## ZMO1673 (Aldo/keto reductase) in Zymomonas mobilis

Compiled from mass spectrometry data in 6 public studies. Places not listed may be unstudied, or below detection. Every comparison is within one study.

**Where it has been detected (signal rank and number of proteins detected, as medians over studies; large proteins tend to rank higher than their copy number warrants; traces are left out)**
* cultured cells | #720 of 1500 (6 studies, 480 to 940)

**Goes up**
* cell pellets of Zymomonas mobilis ZM4 expressing Caulobacter crescentus glycosyl hydrolase GH3 | sucrose-adapted growth vs glucose growth | 1.5-fold (n=3)
* Zymomonas mobilis ZM4 cultures grown anaerobically | 0.6 M ethanol vs untreated minimal medium | 1.6-fold (n=3)
* Zymomonas mobilis ZM4 cultures grown anaerobically | 0.8 M ethanol vs untreated minimal medium | 1.7-fold (n=3)
* Zymomonas mobilis ZM4 cultures grown anaerobically | 0.15 M isobutanol vs untreated minimal medium | 1.6-fold (n=4)

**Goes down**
* Zymomonas mobilis ZM4 cells grown in minimal medium with glucose vs Zymomonas mobilis ZM4 cells grown in rich medium with glucose | minimal vs rich medium, anaerobic, stationary phase | 1.6-fold (n=3)